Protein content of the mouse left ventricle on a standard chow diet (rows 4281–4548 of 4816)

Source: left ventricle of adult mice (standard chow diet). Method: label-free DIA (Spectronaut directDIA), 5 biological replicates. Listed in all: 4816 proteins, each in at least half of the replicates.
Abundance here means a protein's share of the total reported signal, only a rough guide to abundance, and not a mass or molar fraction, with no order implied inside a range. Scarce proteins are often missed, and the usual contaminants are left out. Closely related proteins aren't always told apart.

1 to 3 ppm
• Aasdhppt [Q9CQF6]
• Acsl4 [Q9QUJ7]
• Adamtsl4 [Q80T21]
• Adcy9 [P51830]
• Aldh1a2 [Q62148]
• Alg14 [Q9D081]
• Alg3 [Q8K2A8]
• Apbb2 [Q9DBR4]
• Apoc4 [Q61268]
• Arl6ip1 [Q9JKW0]
• Armc6 [Q8BNU0]
• Atrx [Q61687]
• Bccip [Q9CWI3]
• Casp3 [P70677]
• Casp6 [O08738]
• Casp7 [P97864]
• Cc2d1a [Q8K1A6]
• Ccdc150 [Q8CDI7]
• Ccdc43 [Q9CR29]
• Ccdc9b [A3KGF9]
• Cd82 [P40237]
• Cdc16 [Q8R349]
• Cdc23 [Q8BGZ4]
• Cdk5rap3 [Q99LM2]
• Cep131 [Q62036]
• Chmp7 [Q8R1T1]
• Chrm2 [Q9ERZ4]
• Cnot11 [Q9CWN7]
• Cnot9 [Q9JKY0]
• Cog7 [Q3UM29]
• Col14a1 [Q80X19]
• Commd8 [Q9CZG3]
• Cpm [Q80V42]
• Cpsf3 [Q9QXK7]
• Ctla2a [P12399]
• Cybb [Q61093]
• Cyp51a1 [Q8K0C4]
• Cyria [Q8BHZ0]
• Ddrgk1 [Q80WW9]
• Dis3l2 [Q8CI75]
• Dnajc9 [Q91WN1]
• Dock6 [Q8VDR9]
• Dock7 [Q8R1A4]
• Dok7 [Q18PE0]
• Dstyk [Q6XUX1]
• Dtx3l [Q3UIR3]
• Eif2b1 [Q99LC8]
• Elp4 [Q9ER73]
• Epn2 [Q8CHU3]
• Esrra [O08580]
• Exosc6 [Q8BTW3]
• F12 [Q80YC5]
• Fam174b [Q8K064]
• Fam177a1 [Q8BR63]
• Farp1 [F8VPU2]
• Fas [P25446]
• Fbxl20 [Q9CZV8]
• Fbxo30 [Q8BJL1]
• Fhip1b [Q3U2I3]
• Fmnl3 [Q6ZPF4]
• Focad [A2AKG8]
• Folr2 [Q05685]
• Frg1 [P97376]
• Fsd1l [Q8BYN5]
• Gap43 [P06837]
• Gbp5 [Q8CFB4]
• Gck [P52792]
• Gna12 [P27600]
• Golim4 [Q8BXA1]
• Gorasp1 [Q91X51]
• Gtf3c3 [Q3TMP1]
• Hectd3 [Q3U487]
• Homer3 [Q99JP6]
• Idua [P48441]
• Igfals [P70389]
• Ighv4-1 [A0A075B5R5]
• Il16 [O54824]
• Inpp4b [Q6P1Y8]
• Ipo4 [Q8VI75]
• Irag1 [Q9WUX5]
• Irf2bpl [Q8K3X4]
• Itgb3 [O54890]
• Itpr1 [P11881]
• Iws1 [Q8C1D8]
• Kcmf1 [Q80UY2]
• Kdm1a [Q6ZQ88]
• Kif13b [A0A286YCV9]
• Lcat [P16301]
• Letmd1 [Q924L1]
• Lgals3 [P16110]
• Ltn1 [Q6A009]
• Maged1 [Q9QYH6]
• Mast2 [A0A668KL31]
• Mboat7 [Q8CHK3]
• Micu1 [Q8VCX5]
• Micu2 [Q8CD10]
• Mindy1 [Q76LS9]
• Mios [Q8VE19]
• Mms19 [Q9D071]
• Mocs1 [Q5RKZ7]
• Mpp2 [Q9WV34]
• Mreg [Q6NVG5]
• Mrgbp [Q9DAT2]
• Mtfmt [Q9D799]
• Mtrfr [Q80VP5]
• Mtx3 [D3YTP3]
• Myd88 [P22366]
• Ncam1 [P13595]
• Ncbp1 [Q3UYV9]
• Necap2 [Q9D1J1]
• Nefm [P08553]
• Nfkb2 [Q9WTK5]
• Nhej1 [Q3KNJ2]
• Npl [Q9DCJ9]
• Nr3c1 [P06537]
• Nucks1 [Q80XU3]
• Nudcd1 [Q6PIP5]
• Nudt16l1 [Q8VHN8]
• Nup133 [Q8R0G9]
• Nup153 [E9Q3G8]
• Nup43 [P59235]
• Nup62 [Q63850]
• Pard3b [Q9CSB4]
• Pcdh7 [A0A0A6YY83]
• Pdia5 [Q921X9]
• Pelp1 [Q9DBD5]
• Pex5 [O09012]
• Pex6 [Q99LC9]
• Pfas [Q5SUR0]
• Phactr4 [Q501J7]
• Phldb2 [Q8K1N2]
• Phospho2 [Q9D9M5]
• Pik3c3 [Q6PF93]
• Pik3ip1 [Q7TMJ8]
• Pitpnm2 [Q6ZPQ6]
• Pla2g15 [Q8VEB4]
• Plcg2 [Q8CIH5]
• Plekha1 [Q8BUL6]
• Plekhf1 [Q3TB82]
• Plekhm2 [Q80TQ5]
• Plod3 [Q9R0E1]
• Plrg1 [Q922V4]
• Pnn [O35691]
• Pofut2 [Q8VHI3]
• Ppp4r1 [Q8K2V1]
• Ppp4r2 [Q0VGB7]
• Prkce [P16054]
• Prp4k [Q61136]
• Prpf3 [Q922U1]
• Ptbp2 [Q91Z31]
• Ptp4a3 [Q9D658]
• Ptpn1 [P35821]
• Ptpn9 [O35239]
• Ptprc [P06800]
• Pum2 [Q80U58]
• Pycr2 [Q922Q4]
• Rabgef1 [Q9JM13]
• Ranbp10 [Q6VN19]
• Rap1gap2 [Q5SVL6]
• Rasal2 [D3YUS5]
• Rbbp5 [Q8BX09]
• Rbm10 [Q99KG3]
• Reep6 [Q9JM62]
• Reps1 [O54916]
• Rgl2 [Q61193]
• Rigi [Q6Q899]
• Rmnd5a [Q80YQ8]
• Rnase4 [Q8C7E4]
• Rp2 [Q9EPK2]
• Rptor [Q8K4Q0]
• Rraga [Q80X95]
• Scrn1 [Q9CZC8]
• Sdf2 [Q9DCT5]
• Sec31b [Q3TZ89]
• Seh1l [Q8R2U0]
• Selenom [Q8VHC3]
• Septin10 [Q8C650]
• Sf3a2 [Q62203]
• Sfxn4 [Q925N1]
• Sin3a [Q60520]
• Sipa1 [P46062]
• Slc4a7 [A0A286YCS4]
• Smad1 [P70340]
• Smarca2 [Q6DIC0]
• Smpd4 [Q6ZPR5]
• Snrk [Q8VDU5]
• Snrnp40 [Q6PE01]
• Snx9 [Q91VH2]
• Sppl2a [Q9JJF9]
• Srek1 [Q8BZX4]
• Srsf9 [Q9D0B0]
• Stab1 [Q8R4Y4]
• Stk25 [Q9Z2W1]
• Swi5 [Q8K3D3]
• Syngr3 [Q8R191]
• Synm [Q70IV5]
• Tbc1d22a [Q8R5A6]
• Tbcd [Q8BYA0]
• Tex264 [E9Q137]
• Tfcp2 [Q9ERA0]
• Th [P24529]
• Tmcc1 [Q69ZZ6]
• Tmem214 [Q8BM55]
• Top3b [Q9Z321]
• Trappc11 [B2RXC1]
• Treml1 [Q8K558]
• Trir [Q9D735]
• Tsc1 [Q9EP53]
• Txnl4a [P83877]
• Ube4b [Q9ES00]
• Ubl7 [Q91W67]
• Ubr2 [Q6WKZ8]
• Urgcp [Q5NCI0]
• Vcpip1 [Q8CDG3]
• Vps33a [Q9D2N9]
• Vps51 [Q3UVL4]
• Vps52 [Q8C754]
• Washc5 [Q8C2E7]
• Wdr48 [Q8BH57]
• Wdr91 [Q7TMQ7]
• Yif1a [Q91XB7]
• Yy1 [Q00899]
• Zbtb20 [Q8K0L9]
• Zc3h4 [Q6ZPZ3]
• Zc3hc1 [Q80YV2]
• Znf428 [Q8C1M2]

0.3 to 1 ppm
• A430005L14Rik [Q80WR5]
• Appl2 [Q8K3G9]
• Arfrp1 [Q8BXL7]
• Arhgap21 [Q6DFV3]
• Asb10 [Q91ZT7]
• Atp6ap1 [Q9R1Q9]
• Calcoco1 [Q8CGU1]
• Cdkn2aip [Q8BI72]
• Cwc15 [Q9JHS9]
• Dido1 [Q8C9B9]
• Dlgap4 [B1AZP2]
• Dpp9 [Q8BVG4]
• Emcn [Q9R0H2]
• Frmd4a [Q8BIE6]
• Hip1r [Q9JKY5]
• Ipo11 [Q8K2V6]
• Mgp [P19788]
• Mknk1 [O08605]
• Nbeal1 [E9PYP2]
• Nup214 [Q80U93]
• Nup85 [Q8R480]
• Pcnp [Q6P8I4]
• Pdcl [Q9DBX2]
• Pgap1 [Q3UUQ7]
• Plpp1 [Q61469]
• Plxna2 [P70207]
• Ptpn23 [Q6PB44]
• Ralgapa2 [A3KGS3]
• Reep1 [A0A1D5RLF1]
• Sart1 [Q9Z315]
• Slc41a3 [Q921R8]
• Slc9a1 [Q61165]
• Sltm [Q8CH25]
• Smarca4 [Q3TKT4]
• Spp2 [Q8K1I3]
• Stbd1 [Q8C7E7]
• Syne3 [Q4FZC9]
• Tmem9b [Q9JJR8]
• Trex1 [Q91XB0]
• Vezt [Q3ZK22]
• Vps53 [Q8CCB4]
• Zfand2b [Q91X58]